Title: Sus scrofa OBSL1 Obscurin like cytoskeletal adaptor 1

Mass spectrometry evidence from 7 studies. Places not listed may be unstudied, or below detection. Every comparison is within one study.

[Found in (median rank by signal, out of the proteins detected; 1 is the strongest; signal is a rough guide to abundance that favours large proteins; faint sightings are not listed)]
• granulosa cells — no. 430 of 3700 (2 studies)
• right ventricle — no. 970 of 5000 (1 study)
• left atrium — no. 1000 of 5200 (1 study)
• left ventricle — no. 1000 of 5000 (1 study)
• right atrium — no. 1100 of 5200 (1 study)
• anterior pituitary cells — no. 1900 of 6400 (1 study)
• longissimus dorsi muscle — no. 2600 of 5100 (1 study)
• heart left ventricle — no. 2300 of 3500 (1 study)
• pancreas — no. 3100 of 6000 (1 study)

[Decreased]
• longissimus dorsi muscle of small-body Lijiang pigs | 6 months vs 0 months old, small-body Lijiang pigs | 1.6× (n=3)